== STON1-GTF2A1L – Stonin-1 in Homo sapiens ==

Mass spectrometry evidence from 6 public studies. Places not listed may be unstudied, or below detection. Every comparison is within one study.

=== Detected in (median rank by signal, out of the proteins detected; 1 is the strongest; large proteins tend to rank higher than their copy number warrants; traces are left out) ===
iPSC-derived astrocytes (Homo sapiens with JC polyomavirus) [#2500 of 7600 (1 study)]
blood platelets [#2300 of 4100 (1 study)]
coronary artery smooth muscle cells [#2100 of 3400 (1 study)]
gingival fibroblasts (Homo sapiens with Human alphaherpesvirus 1) [#3400 of 5200 (1 study)]

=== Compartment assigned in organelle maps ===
cytosol [SGBS adipocytes]
lysosome [SGBS preadipocytes]

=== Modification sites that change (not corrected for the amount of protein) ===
T364 phosphorylation (A0A0A6YYG5): human PANC-1 pancreatic carcinoma cells; vvDD-IL2 vaccinia virus infection vs mock: 1.5x lower (n=4)